# RpL18A – Large ribosomal subunit protein eL20, Drosophila melanogaster [P41093]

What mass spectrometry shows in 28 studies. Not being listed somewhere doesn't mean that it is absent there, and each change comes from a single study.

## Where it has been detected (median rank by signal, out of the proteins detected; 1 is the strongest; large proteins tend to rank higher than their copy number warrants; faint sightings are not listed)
  prepupa: #120 of 6900 (1 study)
  testis: #110 of 5700 (1 study)
  S2 cells: #63 of 1400 (1 study)
  male accessory gland: #71 of 1500 (1 study)
  S2R+ cells: #130 of 4200 (1 study)
  S2 cells (Drosophila melanogaster with Cricket paralysis virus): #60 of 750 (2 studies, 47 to 73)
  larva: #370 of 5100 (2 studies, 130 to 600)
  head: #360 of 4600 (4 studies, 94 to 570)
  flight muscle: #260 of 2200 (1 study)
  whole body: #330 of 3100 (3 studies, 330 to 340)
  midgut: #230 of 1400 (3 studies, 200 to 260)
  trachea: #160 of 700 (1 study)
  female reproductive tract: #310 of 1700 (1 study)
  embryo: #440 of 1600 (1 study)
  preblastoderm embryo extract: #1000 of 2500 (1 study)

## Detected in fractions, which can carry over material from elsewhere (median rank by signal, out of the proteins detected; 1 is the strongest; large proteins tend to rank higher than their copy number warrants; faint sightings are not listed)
  embryo, nuclear matrix: #7 of 1300 (1 study)
  embryo, nucleus: #27 of 3600 (1 study)
  L2-4 cells, membranes: #30 of 3900 (1 study)
  L2-4 cells, cytoplasm: #30 of 3300 (1 study)
  L2-4 cells, final pellet: #30 of 3300 (1 study)
  L2-4 cells, soluble nuclear extract: #38 of 3800 (1 study)
  S2 cells, lipid droplets: #45 of 4100 (1 study)
  L2-4 cells, chromatin: #88 of 3400 (1 study)
  Kc167 cells, nucleus: #200 of 3600 (1 study)
  ovarian somatic cells, chromatin: #97 of 690 (1 study)
  brain, mitochondria: #410 of 2000 (1 study)

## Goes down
  P. entomophila infection (16 h) vs uninfected — dissected guts of adult male Drosophila melanogaster — 1.5x (n=5)
  lgl mutant vs wild type, at 6 h — intestines of adult Drosophila melanogaster — 1.9x (n=3)